TSPO (Translocator protein), Homo sapiens (entries 1 to 238 of 714)

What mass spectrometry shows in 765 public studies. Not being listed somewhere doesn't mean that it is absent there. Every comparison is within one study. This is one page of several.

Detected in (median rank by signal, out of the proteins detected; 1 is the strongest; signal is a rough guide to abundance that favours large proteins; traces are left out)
OV231 cells  no. 19 of 7200 (1 study)
PEO1 cells  no. 72 of 6300 (1 study)
vertebra bone marrow  no. 68 of 5400 (1 study)
Merkel cell carcinoma xenograft tumor (Homo sapiens with Mus musculus)  no. 130 of 11000 (1 study)
IMR-90 cells  no. 110 of 7500 (1 study)
pelvis bone marrow  no. 110 of 5500 (1 study)
skin tumor  no. 150 of 6500 (1 study)
saliva (microbial community with Homo sapiens)  no. 88 of 1400 (1 study)
monocytes (Homo sapiens with Zika virus)  no. 140 of 2800 (1 study)
skull bone marrow  no. 180 of 4300 (1 study)
myotubes  no. 210 of 4800 (1 study)
OV81.2 cells  no. 260 of 7200 (1 study)
intestinal organoid monolayers (Homo sapiens with microbial community)  no. 260 of 6300 (1 study)
CD4+ CAR-T cells  no. 240 of 5100 (1 study)
pelvis  no. 280 of 5400 (1 study)
leukemic stem/progenitor cells  no. 350 of 7800 (1 study)
hepatic stellate cells  no. 320 of 6400 (1 study)
jejunal enterocytes  no. 330 of 6200 (1 study)
amnion  no. 200 of 2100 (1 study)
peripheral blood AML blasts  no. 330 of 5500 (1 study)
bone marrow  no. 280 of 3800 (2 studies, 210 to 340)
limbal epithelial stem cells  no. 290 of 4100 (1 study)
AML blasts  no. 350 of 5800 (2 studies, 170 to 520)
nasal epithelium ALI culture (Homo sapiens with Severe acute respiratory syndrome coronavirus 2)  no. 300 of 4300 (1 study)
H441 cells  no. 400 of 7600 (3 studies, 290 to 1500)
bone marrow mesenchymal stromal cells  no. 330 of 4800 (2 studies, 250 to 410)
nasal epithelium ALI culture  no. 310 of 4300 (1 study)
liver sinusoidal endothelial cells  no. 400 of 6800 (1 study)
mobilized peripheral blood CD34+ cells  no. 470 of 8300 (1 study)
subcutaneous adipose tissue  no. 340 of 3900 (3 studies, 93 to 760)
liver metastasis  no. 460 of 7000 (1 study)
iPSC-derived endothelial cells  no. 460 of 6700 (1 study)
vertebra  no. 430 of 5700 (1 study)
rectal cancer  no. 360 of 4000 (1 study)
epidermal keratinocytes  no. 330 of 3400 (2 studies, 250 to 410)
blood neutrophils  no. 340 of 3500 (10 studies, middle half 200 to 410)
jejunal enteroids  no. 470 of 6700 (1 study)
NCI-H1975 cells  no. 510 of 7900 (1 study)
synovial fibroblasts  no. 450 of 6000 (1 study)
circulating osteoprogenitor cells  no. 320 of 2900 (1 study)
monocyte-derived macrophages  no. 400 of 4300 (9 studies, middle half 260 to 610)
LGG275 astrocytoma cells  no. 440 of 5300 (1 study)
neutrophils  no. 340 of 3200 (3 studies, 150 to 560)
CuFi-5 cells  no. 370 of 3700 (1 study)
NCI-H2030 cells  no. 490 of 6200 (1 study)
intermediate monocytes  no. 400 of 4100 (1 study)
skin mast cells  no. 340 of 2900 (1 study)
Calu-3 cells  no. 570 of 7400 (2 studies, 240 to 890)
MCF10A cells  no. 520 of 6300 (7 studies, 220 to 2500)
bronchoalveolar lavage fluid  no. 460 of 4600 (1 study)
differentiated neural progenitor cells  no. 520 of 5900 (1 study)
iPSC-derived microglia  no. 570 of 6500 (3 studies, 390 to 4000)
DU145 cells  no. 570 of 6200 (2 studies, 340 to 800)
jejunal mucosa  no. 580 of 6400 (1 study)
cultured adipocytes  no. 560 of 6000 (1 study)
thoracic aorta  no. 610 of 6800 (1 study)
valve interstitial cells  no. 640 of 7600 (1 study)
adipose tissue mast cells  no. 400 of 3000 (1 study)
esophageal epithelium  no. 370 of 2500 (1 study)
AsPC-1 cells  no. 630 of 6700 (1 study)
A431 cells  no. 690 of 7900 (3 studies, 550 to 1400)
interventricular septum  no. 580 of 5400 (1 study)
macrophages  no. 480 of 3600 (2 studies, 190 to 760)
BLM cells  no. 750 of 7700 (1 study)
olfactory mucosa  no. 490 of 3300 (1 study)
CD8+ CAR-T cells  no. 680 of 6400 (1 study)
H460 cells  no. 700 of 6500 (1 study)
SiHa cells (Homo sapiens with Human papillomavirus type 16)  no. 550 of 3900 (1 study)
gingival crevicular fluid (Homo sapiens with microbial community)  no. 440 of 2500 (1 study)
blood outgrowth endothelial cells  no. 830 of 8300 (1 study)
lung microvascular endothelial cells  no. 620 of 4600 (1 study)
organotypic epidermis  no. 760 of 6700 (1 study)
SK-HEP-1 cells  no. 560 of 3600 (1 study)
visceral adipose tissue  no. 450 of 2300 (1 study)
SK-MEL-147 cells  no. 850 of 8000 (1 study)
heart  no. 640 of 4300 (2 studies, 350 to 920)
MEG-01 cells  no. 830 of 7300 (2 studies, 580 to 1100)
kidney endothelial cells  no. 920 of 8500 (1 study)
cultured cancer cells  no. 920 of 8300 (1 study)
bone marrow mesenchymal progenitor cells  no. 600 of 3500 (1 study)
NUGC-4 cells  no. 500 of 2300 (1 study)
air-liquid interface bronchial epithelial cultures (Homo sapiens with Rhinovirus C)  no. 460 of 1900 (1 study)
adipose-derived stem cells  no. 580 of 3100 (1 study)
AML cells  no. 800 of 5800 (4 studies, 270 to 3300)
dermal fibroblasts  no. 810 of 5800 (7 studies, 250 to 1400)
prostate cancer organoids  no. 900 of 7100 (1 study)
colon  no. 710 of 4300 (6 studies, 150 to 1400)
CD4+ T cells  no. 960 of 7700 (3 studies, 630 to 3900)
Calu-3 cells (Homo sapiens with Severe acute respiratory syndrome coronavirus 2)  no. 940 of 7400 (4 studies, 380 to 3100)
podocytes  no. 590 of 2900 (1 study)
lung fibroblasts on scaffold  no. 220 of 390 (1 study)
lung alveoli  no. 460 of 1700 (1 study)
liver endothelial cells  no. 1000 of 8400 (1 study)
SKM-1 cells  no. 880 of 6000 (1 study)
HaCaT cells  no. 840 of 5400 (4 studies, 190 to 1500)
lung endothelial cells  no. 1000 of 8500 (1 study)
AGS cells  no. 840 of 5300 (3 studies, 680 to 1400)
sonicate fluid  no. 610 of 2700 (1 study)
peripheral blood leukemia cells  no. 880 of 5600 (3 studies, 330 to 1000)
glioma stem cells  no. 1100 of 8500 (2 studies, 830 to 1400)
bronchial epithelial cells  no. 800 of 4600 (2 studies, 590 to 1000)
peripheral blood mononuclear cells  no. 930 of 6100 (4 studies, 330 to 3100)
triple-negative breast cancer cells  no. 570 of 2300 (1 study)
head and neck squamous cell carcinoma tumor  no. 1200 of 9200 (1 study)
monocytes  no. 650 of 2900 (4 studies, 130 to 1200)
intervertebral disc (Homo sapiens with Mycobacterium tuberculosis)  no. 450 of 1400 (1 study)
myocardium  no. 660 of 2800 (1 study)
blood  no. 720 of 3400 (1 study)
HPAC cells  no. 790 of 4100 (2 studies, 610 to 980)
olfactory bulb  no. 720 of 3300 (1 study)
LPS141 cells  no. 1000 of 6600 (1 study)
THP-1 cells (Homo sapiens with Semliki Forest virus)  no. 880 of 4900 (1 study)
cardiac endothelial cells  no. 1200 of 8400 (1 study)
pericytes  no. 1000 of 6500 (1 study)
NCI-H23 cells  no. 990 of 6100 (2 studies, 930 to 1100)
PC-3 cells  no. 1000 of 6600 (6 studies, 650 to 2500)
ME-1 cells  no. 970 of 5800 (1 study)
skull  no. 840 of 4200 (2 studies, 420 to 1300)
melanoma  no. 1100 of 7300 (3 studies, 720 to 3600)
skin fibroblasts  no. 870 of 4500 (6 studies, 200 to 1200)
fibroblasts  no. 900 of 4700 (3 studies, 630 to 2200)
appendix  no. 600 of 2000 (1 study)
PLB-985 cells  no. 1000 of 5900 (1 study)
bronchial epithelial cells (Homo sapiens with Severe acute respiratory syndrome coronavirus 2)  no. 980 of 5400 (1 study)
ML-2 cells  no. 1000 of 5800 (1 study)
bronchial epithelial cells (Homo sapiens with Severe acute respiratory syndrome-related coronavirus)  no. 1000 of 5400 (1 study)
left ventricle myocardium  no. 720 of 2700 (2 studies, 490 to 940)
thyroid  no. 600 of 1900 (1 study)
PSN1 cells  no. 1300 of 8900 (1 study)
ovarian tumor  no. 1200 of 7300 (3 studies, 700 to 1900)
SK-MEL-2 cells  no. 1100 of 6600 (1 study)
HFF-1 cells (Homo sapiens with Monkeypox virus)  no. 780 of 3000 (1 study)
low-density neutrophils  no. 800 of 3200 (1 study)
astrocytes  no. 980 of 4800 (2 studies, 920 to 1000)
anterior lens capsule  no. 1000 of 5500 (1 study)
colorectal tumor  no. 860 of 3600 (4 studies, 470 to 1900)
soleus muscle  no. 850 of 3600 (1 study)
gastric cancer cell lines  no. 1200 of 7500 (1 study)
patient-derived glioblastoma cells  no. 920 of 4100 (1 study)
U-87 MG cells  no. 1200 of 7400 (3 studies, 980 to 1600)
OVCAR-3 cells  no. 1400 of 8700 (2 studies, 380 to 2300)
PeTa cells  no. 900 of 3700 (1 study)
decidua  no. 640 of 1900 (1 study)
22Rv1 cells  no. 1100 of 6000 (4 studies, 910 to 2400)
epidermis  no. 640 of 1900 (3 studies, 220 to 1100)
skin  no. 880 of 3400 (7 studies, 250 to 1600)
N/TERT-1 keratinocytes  no. 1200 of 6900 (1 study)
SK-BR-3 cells  no. 860 of 3200 (1 study)
T cells  no. 950 of 4000 (5 studies, 500 to 2600)
EOL-1 cells  no. 1200 of 5900 (1 study)
HFF-1 cells (Homo sapiens with Human betaherpesvirus 5)  no. 1100 of 5100 (1 study)
breast  no. 1200 of 5900 (3 studies, 1000 to 3200)
HepaRG cells  no. 720 of 2200 (2 studies, 480 to 960)
SUM159PT cells  no. 1100 of 5400 (2 studies, 720 to 1500)
HFF-1 cells  no. 1100 of 4700 (4 studies, 310 to 1500)
liver spheroids  no. 1200 of 5900 (1 study)
SK-MEL-28 cells  no. 1300 of 7000 (2 studies, 650 to 2000)
brainstem  no. 1000 of 4000 (1 study)
pancreatic cancer cell lines  no. 930 of 3500 (1 study)
lung tumor  no. 1300 of 6600 (3 studies, 550 to 1300)
A1847 cells  no. 1000 of 4400 (1 study)
regulatory T cells  no. 880 of 3100 (1 study)
THP-1 macrophages  no. 1000 of 4000 (10 studies, middle half 420 to 1700)
adipocytes  no. 980 of 3700 (2 studies, 510 to 1500)
SK-N-BE(2) cells  no. 1200 of 5600 (1 study)
patient-derived tumoroids  no. 1300 of 6600 (1 study)
amniotic fluid cells  no. 840 of 2700 (1 study)
intracellular in epithelial cells (Pseudomonas aeruginosa with Homo sapiens)  no. 1100 of 4200 (1 study)
conventional CD4+ T cells  no. 890 of 3000 (1 study)
endothelial colony forming cells  no. 1500 of 8300 (1 study)
right atrial appendage  no. 1000 of 3900 (1 study)
bile duct  no. 1100 of 4600 (1 study)
LS174T cells  no. 1300 of 6000 (1 study)
coronary artery endothelial cells  no. 970 of 3400 (2 studies, 770 to 1200)
CD3+ T cells  no. 930 of 3100 (1 study)
LNCaP cells  no. 1200 of 4700 (6 studies, 280 to 1800)
distal colon  no. 670 of 1600 (1 study)
keratinocytes  no. 1100 of 4100 (6 studies, 120 to 1800)
brain endothelial cells  no. 1600 of 8500 (1 study)
adrenal medulla  no. 840 of 2400 (1 study)
articular chondrocytes  no. 1100 of 4000 (2 studies, 160 to 2000)
placenta barrier model  no. 1400 of 7000 (1 study)
CD8+ T cells  no. 860 of 2500 (2 studies)
CD8+ T cell clones  no. 920 of 2800 (1 study)
liver microtissues  no. 630 of 1300 (1 study)
WaGa cells (Homo sapiens with Merkel cell polyomavirus)  no. 1100 of 4200 (1 study)
HL-60 cells  no. 1300 of 5500 (2 studies, 570 to 2000)
esophagus  no. 1100 of 4000 (4 studies, 300 to 2800)
MV4-11 cells  no. 1400 of 6000 (5 studies, 500 to 2200)
OCI-AML3 cells  no. 1200 of 4300 (3 studies, 860 to 1200)
sputum  no. 830 of 2200 (2 studies, 440 to 1200)
proximal colon  no. 690 of 1600 (1 study)
metastatic tumor  no. 800 of 2100 (1 study)
RS4;11 cells  no. 1400 of 5800 (1 study)
SW620 cells  no. 1500 of 7200 (2 studies, 1100 to 1900)
foreskin fibroblasts  no. 980 of 3000 (3 studies, 480 to 1300)
meninges  no. 1000 of 3100 (1 study)
hepatocytes  no. 1200 of 4500 (5 studies, 790 to 1500)
meibomian gland carcinoma cells  no. 1100 of 3800 (1 study)
OCI-AML2 cells  no. 1300 of 5200 (2 studies, 1300 to 1400)
SK-N-BE(2) cells (Homo sapiens with Human alphaherpesvirus 3)  no. 1400 of 5600 (1 study)
RH36 cells  no. 1200 of 4300 (1 study)
SW1463 cells  no. 1700 of 8600 (1 study)
umbilical vein endothelial cells  no. 1200 of 4100 (6 studies, 590 to 1900)
neural progenitor cells  no. 1400 of 5700 (1 study)
epidermis of skin equivalent  no. 1100 of 3700 (1 study)
colon goblet cells  no. 1500 of 6800 (1 study)
dermal lymphatic endothelial cells  no. 1300 of 4600 (1 study)
VCaP cells  no. 1500 of 6300 (2 studies, 1200 to 1800)
mesenchymal stem cells  no. 1100 of 3300 (3 studies, 450 to 4000)
glioblastoma cells  no. 1500 of 6400 (5 studies, 700 to 2900)
aortic valve  no. 1200 of 3800 (1 study)
A549-ACE2 cells (Homo sapiens with Severe acute respiratory syndrome-related coronavirus)  no. 1400 of 5700 (1 study)
OE19 cells  no. 1100 of 3200 (1 study)
myoblasts (Homo sapiens with Zika virus)  no. 1100 of 3300 (1 study)
pancreatic tumor  no. 1700 of 8200 (2 studies, 1100 to 2300)
LNCaP AI cells  no. 1600 of 6700 (1 study)
MKN45 cells  no. 940 of 2400 (1 study)
aortic smooth muscle cells  no. 1400 of 5300 (1 study)
telencephalic organoids  no. 1500 of 5900 (1 study)
PL-21 cells  no. 1400 of 5700 (1 study)
skeletal muscle myotubes  no. 1100 of 3400 (2 studies, 590 to 1600)
THP-1 cells  no. 1500 of 6000 (11 studies, middle half 960 to 2100)
HT-1080 cells  no. 1300 of 4600 (4 studies, 1100 to 2700)
platelets  no. 1200 of 3600 (2 studies, 1100 to 1300)
Kasumi-1 cells  no. 1400 of 5200 (2 studies, 900 to 1900)
HUVEC  no. 1600 of 6500 (5 studies, 350 to 2600)
astrocytes (Homo sapiens with Severe acute respiratory syndrome coronavirus 2)  no. 1500 of 5600 (1 study)
right ventricle myocardium  no. 1000 of 2600 (1 study)
brain microvascular endothelial cells  no. 1400 of 4900 (5 studies, 1100 to 2400)
sural nerve  no. 600 of 920 (1 study)
intervertebral disc  no. 740 of 1400 (1 study)
KGN cells  no. 1200 of 3800 (2 studies, 1000 to 1400)
proximal tubular epithelial cells  no. 1600 of 6400 (1 study)
kidney  no. 1100 of 3000 (2 studies, 560 to 1700)
skeletal muscle  no. 1100 of 2800 (6 studies, 760 to 2800)
iPSC-derived astrocytes  no. 1700 of 6800 (4 studies, 200 to 4000)
neuroblastoma cells  no. 1300 of 3800 (1 study)